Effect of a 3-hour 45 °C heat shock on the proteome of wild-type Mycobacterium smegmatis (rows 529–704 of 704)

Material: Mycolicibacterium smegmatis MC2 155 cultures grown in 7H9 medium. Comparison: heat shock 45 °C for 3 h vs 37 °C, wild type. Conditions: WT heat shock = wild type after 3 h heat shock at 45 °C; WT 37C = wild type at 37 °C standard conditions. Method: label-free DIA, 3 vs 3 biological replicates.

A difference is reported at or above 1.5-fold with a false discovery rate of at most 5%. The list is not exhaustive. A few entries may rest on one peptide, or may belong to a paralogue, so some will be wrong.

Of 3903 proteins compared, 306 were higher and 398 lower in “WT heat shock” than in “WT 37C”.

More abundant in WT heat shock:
Uncharacterized protein (MSMEG_4282) [A0R071]	1.6x, 3/3 agree, q=0.01
Band 7 protein (MSMEG_3155) [A0QX32]	1.6x, 3/3 agree, q=0.002
Putative transcriptional regulatory protein (MSMEG_0691) [A0QQB1]	1.6x, 3/3 agree, q=0.002
Iron-sulfur cluster binding protein (MSMEG_0594) [A0QQ17]	1.6x, 3/3 agree, q=0.003
OB-fold nucleic acid binding domain protein (MSMEG_2768) [A0QW11]	1.6x, 3/3 agree, q=0.001
Holliday junction branch migration complex subunit RuvB (ruvB) [A0QWH6]	1.6x, 3/3 agree, q=0.0007
Succinate dehydrogenase hydrophobic membrane anchor protein SdhD (MSMEG_1671) [A0QT09]	1.6x, 3/3 agree, q=0.001
Uncharacterized protein (MSMEG_1063) [A0QRC1]	1.6x, 3/3 agree, q=0.007
Integral membrane protein MviN, putative (MSMEG_6929) [A0R7I5]	1.6x, 3/3 agree, q=0.002
CsbD-like domain-containing protein (MSMEG_1770) [A0QTA4]	1.6x, 3/3 agree, q=0.04
von Willebrand factor, type A (MSMEG_5511) [A0R3L0]	1.6x, 3/3 agree, q=0.002
HTH OST-type domain-containing protein (MSMEG_1210) [A0QRR4]	1.6x, 3/3 agree, q=0.0007
Putative acyl-CoA dehydrogenase (MSMEG_5906) [A0R4P4]	1.6x, 3/3 agree, q=0.002
AP endonuclease, family protein 2 superfamily protein (MSMEG_4653) [A0R178]	1.6x, 3/3 agree, q=0.002
DNA-binding response regulator PrrA (prrA) [A0R407]	1.6x, 3/3 agree, q=0.0005
ATP-binding protein (MSMEG_6593) [A0R6L7]	1.6x, 3/3 agree, q=0.003
C5-O-methyltransferase (MSMEG_6663) [A0R6T3]	1.5x, 3/3 agree, q=0.002
Probable malate:quinone oxidoreductase (mqo) [A0QVL2]	1.5x, 3/3 agree, q=0.003
Bacterial regulatory protein, MarR family protein (MSMEG_5724) [A0R469]	1.5x, 3/3 agree, q=0.007
ABC-type transport system periplasmic substrate-binding protein (MSMEG_1216) [A0QRS0]	1.5x, 3/3 agree, q=0.004
Metallo-beta-lactamase family protein (MSMEG_2975) [A0QWK6]	1.5x, 3/3 agree, q=0.003
Putative zinc metalloprotease Rip2 (rip2) [A0QQH5]	1.5x, 3/3 agree, q=0.05
Transcriptional regulatory protein DegU (MSMEG_1494) [A0QSI8]	1.5x, 3/3 agree, q=0.007
Acyltransferase (MSMEG_0947) [A0QR12]	1.5x, 3/3 agree, q=0.002
Multifunctional fusion protein (nnrD) [A0QSR4]	1.5x, 3/3 agree, q=0.001
L-xylulose reductase (MSMEG_3262) [A0QXD6]	1.5x, 3/3 agree, q=0.02
Hydrogenase expression/formation protein HypD (hypD) [A0QUN9]	1.5x, 3/3 agree, q=0.04
Glyoxalase family protein (MSMEG_0608) [A0QQ30]	1.5x, 3/3 agree, q=0.002
Conserved exported protein (MSMEG_5272) [A0R2Y0]	1.5x, 3/3 agree, q=0.05
Pup--protein ligase (pafA) [A0QZ42]	1.5x, 3/3 agree, q=0.0004
Pyruvate synthase (MSMEG_4646) [A0R171]	1.5x, 3/3 agree, q=0.001
AB hydrolase-1 domain-containing protein (MSMEG_0625) [A0QQ49]	1.5x, 3/3 agree, q=0.01
Carbamoyltransferase (hypF) [A0QUN7]	1.5x, 3/3 agree, q=0.02
Uncharacterized protein (MSMEG_1066) [A0QRC4]	1.5x, 3/3 agree, q=0.002
Uracil phosphoribosyltransferase (MSMEG_3472) [A0QXY8]	1.5x, 3/3 agree, q=0.01
O-methyltransferase, putative (MSMEG_5173) [A0R2N1]	1.5x, 3/3 agree, q=0.02
Signal transduction histidine-protein kinase/phosphatase MprB (mprB) [A0R3I7]	1.5x, 3/3 agree, q=0.01
Hydroxyacyl-CoA dehydrogenase (MSMEG_3005) [A0QWN5]	1.5x, 3/3 agree, q=0.006
Alcohol dehydrogenase, zinc-binding (MSMEG_5778) [A0R4B9]	1.5x, 3/3 agree, q=0.008
Cob(I)alamin adenosyltransferase (cobO) [A0QVL5]	1.5x, 3/3 agree, q=0.01
Glycerol-3-phosphate dehydrogenase (MSMEG_1736) [A0QT70]	1.5x, 3/3 agree, q=0.005
Short chain dehydrogenase (MSMEG_2598) [A0QVJ7]	1.5x, 3/3 agree, q=0.0004
Transcriptional regulator, TetR family protein (MSMEG_2898) [A0QWD0]	1.5x, 3/3 agree, q=0.004
Glycerol-3-phosphate acyltransferase (MSMEG_4703) [A0R1C6]	1.5x, 3/3 agree, q=0.003
Methyltransferase type 11 (MSMEG_5176) [A0R2N4]	1.5x, 3/3 agree, q=0.02
Preprotein translocase, SecG subunit (secG) [A0QWW5]	1.5x, 3/3 agree, q=0.04
DUF309 domain-containing protein (MSMEG_5116) [A0R2H5]	1.5x, 3/3 agree, q=0.005

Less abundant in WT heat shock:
Cyclohexanecarboxylate-CoA ligase (MSMEG_4112) [A0QZQ6]	1.9x, 3/3 agree, q=0.002
ESX-1 secretion-associated protein EspA/EspE-like domain-containing protein (MSMEG_0078) [A0QNK6]	1.9x, 3/3 agree, q=0.0004
Putative monooxygenase (MSMEG_4083) [A0QZM7]	1.8x, 3/3 agree, q=0.0009
Ribosyldihydronicotinamide dehydrogenase (Quinone) (MSMEG_0284) [A0QP61]	1.8x, 3/3 agree, q=0.0007
ATPase associated with various cellular activities, AAA-5 (MSMEG_6241) [A0R5M2]	1.8x, 3/3 agree, q=0.01
AMP-binding enzyme (MSMEG_3468) [A0QXY3]	1.8x, 3/3 agree, q=0.005
Secreted protein (MSMEG_1837) [A0QTG9]	1.8x, 3/3 agree, q=0.002
LppW protein (MSMEG_2439) [A0QV41]	1.8x, 3/3 agree, q=0.02
Flavin-containing monooxygenase FMO (MSMEG_1682) [A0QT20]	1.8x, 3/3 agree, q=0.0004
Regulatory protein, MarR (MSMEG_5688) [A0R433]	1.8x, 3/3 agree, q=0.007
Glycosyltransferase family protein 28 (MSMEG_4740) [A0R1G1]	1.8x, 3/3 agree, q=0.04
Methyltransferase (MSMEG_6572) [A0R6J6]	1.8x, 3/3 agree, q=0.04
Putative two-component system sensor kinase (MSMEG_6238) [A0R5L9]	1.8x, 3/3 agree, q=0.001
3-hydroxybutyryl-CoA dehydrogenase (MSMEG_4115) [A0QZQ9]	1.8x, 3/3 agree, q=0.0004
Ribonuclease HII (rnhB) [A0QV44]	1.8x, 3/3 agree, q=0.02
Luciferase-like domain-containing protein (MSMEG_4141) [A0QZT3]	1.8x, 3/3 agree, q=0.02
ESX-3 secretion system protein EccC3 (eccC3) [A0QQ40]	1.8x, 3/3 agree, q=0.05
3-hydroxybutyryl-CoA dehydrogenase (MSMEG_4116) [A0QZR0]	1.8x, 3/3 agree, q=0.0003
Uncharacterized protein (MSMEG_1253) [A0QRV6]	1.8x, 3/3 agree, q=0.01
Glutamate synthase family protein (MSMEG_6263) [A0R5P4]	1.8x, 3/3 agree, q=0.03
Mammalian cell entry protein (MSMEG_0142) [A0QNS0]	1.8x, 3/3 agree, q=0.04
1,3-propanediol dehydrogenase (MSMEG_6239) [A0R5M0]	1.8x, 3/3 agree, q=0.0008
Glutaryl-CoA dehydrogenase (MSMEG_2466) [A0QV68]	1.8x, 3/3 agree, q=0.05
Selenocysteine-specific translation elongation factor (selB) [A0QTH9]	1.8x, 3/3 agree, q=0.009
Uncharacterized protein (MSMEG_3766) [A0QYS2]	1.8x, 3/3 agree, q=0.0001
DUF5642 domain-containing protein (MSMEG_5452) [A0R3F3]	1.8x, 3/3 agree, q=0.001
Oxygenase (MSMEG_1499) [A0QSJ3]	1.8x, 3/3 agree, q=0.03
ATP-dependent transcriptional regulator (MSMEG_1598) [A0QST9]	1.8x, 3/3 agree, q=0.02
Methyltransferase (MSMEG_3286) [A0QXF9]	1.8x, 3/3 agree, q=0.002
Putative secreted protein (MSMEG_3494) [A0QY10]	1.8x, 3/3 agree, q=0.02
iRT-Kit_WR_fusion	1.8x, 3/3 agree, q=0.04
Uncharacterized protein (MSMEG_1261) [A0QRW4]	1.8x, 3/3 agree, q=0.02
Putative transcriptional regulator (MSMEG_5668) [A0R414]	1.8x, 3/3 agree, q=0.005
Oxidoreductase, zinc-binding dehydrogenase family protein (MSMEG_3603) [A0QYB8]	1.7x, 3/3 agree, q=0.03
Virulence factor Mce family protein (MSMEG_5899) [A0R4N7]	1.7x, 3/3 agree, q=0.02
Cis-3-chloroacrylic acid dehalogenase, putative (MSMEG_3359) [A0QXM8]	1.7x, 3/3 agree, q=0.0005
ThiF family protein (MSMEG_2198) [A0QUG4]	1.7x, 3/3 agree, q=0.003
PknH-like extracellular domain-containing protein (MSMEG_6251) [A0R5N2]	1.7x, 3/3 agree, q=0.03
Linear gramicidin synthetase subunit B (MSMEG_4511) [A0R0U5]	1.7x, 3/3 agree, q=0.005
Phosphoglycerate mutase family protein (MSMEG_6416) [A0R642]	1.7x, 3/3 agree, q=0.009
Putative SOS response-associated peptidase (MSMEG_1891) [A0QTL9]	1.7x, 3/3 agree, q=0.003
Zinc finger CGNR domain-containing protein (MSMEG_1531) [A0QSM5]	1.7x, 3/3 agree, q=0.02
Acyl-CoA dehydrogenase (MSMEG_1904) [A0QTN2]	1.7x, 3/3 agree, q=0.02
Peroxisomal hydratase-dehydrogenase-epimerase (MSMEG_0096) [A0QNM4]	1.7x, 3/3 agree, q=0.02
Phosphotransferase enzyme family protein, putative (MSMEG_3876) [A0QZ28]	1.7x, 3/3 agree, q=0.01
Inositol-3-phosphate synthase (ino1) [A0R7G6]	1.7x, 3/3 agree, q=0.0006
3-oxoacyl-[acyl-carrier-protein] reductase (MSMEG_2536) [A0QVD5]	1.7x, 3/3 agree, q=0.0003
Virulence factor mce family protein (MSMEG_5897) [A0R4N5]	1.7x, 3/3 agree, q=0.003
ESX-1 secretion-associated protein EspA/EspE-like domain-containing protein (MSMEG_1961) [A0QTT9]	1.7x, 3/3 agree, q=0.05
Formyl-coenzyme A transferase (MSMEG_1154) [A0QRL0]	1.7x, 3/3 agree, q=0.02
Phosphomethylpyrimidine synthase (thiC) [A0QQP2]	1.7x, 3/3 agree, q=0.0005
Glutamine synthetase (MSMEG_3828) [A0QYY2]	1.7x, 3/3 agree, q=0.003
Transcriptional regulatory protein (MSMEG_6829) [A0R795]	1.7x, 3/3 agree, q=0.003
Thiredoxin (MSMEG_5786) [A0R4C6]	1.7x, 3/3 agree, q=0.03
Gp36 protein (MSMEG_2142) [A0QUB1]	1.7x, 3/3 agree, q=0.003
Uncharacterized protein (MSMEG_1262) [A0QRW5]	1.7x, 3/3 agree, q=0.001
Cyclopropane-fatty-acyl-phospholipid synthase 1 (MSMEG_0902) [A0QQW7]	1.7x, 3/3 agree, q=0.02
Pre-mycofactocin glycosyltransferase (mftF) [A0QSC1]	1.7x, 3/3 agree, q=0.05
O-methyltransferase, putative (MSMEG_6661) [A0R6T1]	1.7x, 3/3 agree, q=0.001
Winged helix-turn-helix domain-containing protein (MSMEG_2679) [A0QVS6]	1.7x, 3/3 agree, q=0.02
Fatty acid synthase (MSMEG_4757) [A0R1H7]	1.7x, 3/3 agree, q=0.0007
ESX-1 secretion-associated protein EspK (MSMEG_0071) [A0QNK1]	1.6x, 3/3 agree, q=0.0008
Endonuclease NucS (nucS) [A0R1Z0]	1.6x, 3/3 agree, q=0.0005
Tartrate dehydrogenase (MSMEG_1986) [A0QTW2]	1.6x, 3/3 agree, q=0.007
Dihydrodipicolinate reductase (MSMEG_0894) [A0QQV9]	1.6x, 3/3 agree, q=0.001
DUF5319 domain-containing protein (MSMEG_1601) [A0QSU2]	1.6x, 3/3 agree, q=0.04
Alcohol dehydrogenase B (MSMEG_4167) [A0QZV9]	1.6x, 3/3 agree, q=0.003
Flavin-containing monooxygenase FMO (MSMEG_5022) [A0R285]	1.6x, 3/3 agree, q=0.05
Thiocyanate hydrolase beta subunit (MSMEG_6266) [A0R5P7]	1.6x, 3/3 agree, q=0.02
Putative HpcE protein (MSMEG_2007) [A0QTY3]	1.6x, 3/3 agree, q=0.0003
Diglucosylglycerate octanoyltransferase (octT) [A0R109]	1.6x, 3/3 agree, q=0.01
Aminoglycoside phosphotransferase (MSMEG_4827) [A0R1P5]	1.6x, 3/3 agree, q=0.005
Putative conserved lipoprotein lpph (lppH) [A0R129]	1.6x, 3/3 agree, q=0.0009
Putative acyl-CoA dehydrogenase (MSMEG_4084) [A0QZM8]	1.6x, 3/3 agree, q=0.002
Short chain dehydrogenase (MSMEG_1114) [A0QRH0]	1.6x, 3/3 agree, q=0.03
D-alanyl-D-alanine carboxypeptidase (MSMEG_2433) [A0QV35]	1.6x, 3/3 agree, q=0.01
Phosphotransferase enzyme family protein (MSMEG_3846) [A0QYZ9]	1.6x, 3/3 agree, q=0.003
Uncharacterized protein (MSMEG_5890) [A0R4M8]	1.6x, 3/3 agree, q=0.0004
Prenyltransferase (MSMEG_6481) [A0R6A7]	1.6x, 3/3 agree, q=0.003
Mucin (MSMEG_4399) [A0R0I6]	1.6x, 3/3 agree, q=0.008
GntR family protein transcriptional regulator (MSMEG_2531) [A0QVD0]	1.6x, 3/3 agree, q=0.04
Putative S-adenosyl-L-methionine-dependent methyltransferase MSMEG_1482/MSMEI_1446 (MSMEG_1482) [A0QSH6]	1.6x, 3/3 agree, q=0.005
Replicative DNA helicase (MSMEG_6892) [A0R7F4]	1.6x, 3/3 agree, q=0.002
3-beta hydroxysteroid dehydrogenase/isomerase family protein (MSMEG_5228) [A0R2T6]	1.6x, 3/3 agree, q=0.03
MarR-family protein regulatory protein (MSMEG_3415) [A0QXT1]	1.6x, 3/3 agree, q=0.03
Antigen 85-C (MSMEG_6399) [A0R624]	1.6x, 3/3 agree, q=0.02
2,3-dihydroxybenzoate-AMP ligase (MSMEG_4516) [A0R0V0]	1.6x, 3/3 agree, q=0.04
Peroxide stress protein YaaA (MSMEG_3500) [A0QY16]	1.6x, 3/3 agree, q=0.0006
Carveol dehydrogenase (MSMEG_4849) [A0R1R7]	1.6x, 3/3 agree, q=0.005
Virulence factor Mce family protein (MSMEG_5896) [A0R4N4]	1.6x, 3/3 agree, q=0.04
Transcription regulator of the Arc/MetJ class (MSMEG_4507) [A0R0U1]	1.6x, 3/3 agree, q=0.0008
B12 binding domain protein (MSMEG_6542) [A0R6G7]	1.6x, 3/3 agree, q=0.03
Peptidase, M16 family protein (MSMEG_2657) [A0QVQ6]	1.6x, 3/3 agree, q=0.006
Cytochrome p450 (MSMEG_1009) [A0QR72]	1.6x, 3/3 agree, q=0.01
dTDP-4-dehydrorhamnose 3,5-epimerase (rmlC) [A0QSK5]	1.6x, 3/3 agree, q=0.0008
Transcriptional regulator, TetR family protein (MSMEG_0227) [A0QP04]	1.6x, 3/3 agree, q=0.009
Secreted protein (MSMEG_1016) [A0QR79]	1.6x, 3/3 agree, q=0.0007
Oxidoreductase FAD/NAD (MSMEG_6744) [A0R714]	1.6x, 3/3 agree, q=0.007
Cupin domain protein (MSMEG_3394) [A0QXR2]	1.6x, 3/3 agree, q=0.007
Xylose isomerase (xylA) [A0R507]	1.6x, 3/3 agree, q=0.003
Peptidase M20 domain-containing protein 2 (MSMEG_1679) [A0QT17]	1.5x, 3/3 agree, q=0.0002
D-xylose transport ATP-binding protein XylG (MSMEG_1705) [A0QT43]	1.5x, 3/3 agree, q=0.02
DNA polymerase III subunit epsilon (MSMEG_6275) [A0R5Q6]	1.5x, 3/3 agree, q=0.005
Acyl-CoA thioesterase (MSMEG_2470) [A0QV71]	1.5x, 3/3 agree, q=0.01
Transcriptional regulator (MSMEG_5673) [A0R418]	1.5x, 3/3 agree, q=0.002
Transcriptional regulator, MarR family protein (MSMEG_0296) [A0QP73]	1.5x, 3/3 agree, q=0.02
Hydrolase, alpha/beta hydrolase fold family protein (MSMEG_3508) [A0QY24]	1.5x, 3/3 agree, q=0.003
Antigen 85-A (MSMEG_6398) [A0R623]	1.5x, 3/3 agree, q=0.0005
Condensation domain protein (MSMEG_0409) [A0QPI4]	1.5x, 3/3 agree, q=0.0008
Transcriptional accessory protein (MSMEG_2839) [A0QW71]	1.5x, 3/3 agree, q=0.003
DUF3046 domain-containing protein (MSMEG_2700) [A0QVU7]	1.5x, 3/3 agree, q=0.005
Urease accessory protein UreG (ureG) [A0QYD8]	1.5x, 3/3 agree, q=0.001
Putative acyl-CoA dehydrogenase (MSMEG_2130) [A0QUA0]	1.5x, 3/3 agree, q=0.002
Acyl-CoA synthase (fadD28) [Q2M5K3]	1.5x, 3/3 agree, q=0.009
Transcriptional regulator, GntR family protein, putative (MSMEG_2480) [A0QV81]	1.5x, 3/3 agree, q=0.03
Putative monooxygenase (MSMEG_1749) [A0QT84]	1.5x, 3/3 agree, q=0.003
Hydrolase, carbon-nitrogen family protein (MSMEG_0443) [A0QPL8]	1.5x, 3/3 agree, q=0.001
Putative oxidoreductase YdbC (MSMEG_2475) [A0QV76]	1.5x, 3/3 agree, q=0.0006
Uncharacterized protein (MSMEG_0052) [A0QNI2]	1.5x, 3/3 agree, q=0.0008
ESAT-6-like protein EsxB (esxB) [A0QNJ5]	1.5x, 3/3 agree, q=0.01
3'-5' exoribonuclease (MSMEG_4245) [A0R034]	1.5x, 3/3 agree, q=0.03
NADH pyrophosphatase (MSMEG_1946) [A0QTS4]	1.5x, 3/3 agree, q=0.001
Transcriptional regulator, PadR family protein (MSMEG_6903) [A0R7G5]	1.5x, 3/3 agree, q=0.003
Alcohol dehydrogenase (MSMEG_1977) [A0QTV3]	1.5x, 3/3 agree, q=0.007
Spermatogenesis-associated protein 20-like TRX domain-containing protein (MSMEG_5259) [A0R2W7]	1.5x, 3/3 agree, q=0.006
Aldehyde dehydrogenase (MSMEG_0889) [A0QQV4]	1.5x, 3/3 agree, q=0.0009
Carbon-nitrogen hydrolase family protein (MSMEG_2988) [A0QWL8]	1.5x, 3/3 agree, q=0.02
Exodeoxyribonuclease 7 small subunit (xseB) [A0R2T5]	1.5x, 3/3 agree, q=0.03
Hydrolase, NUDIX family protein (MSMEG_0790) [A0QQK6]	1.5x, 3/3 agree, q=0.004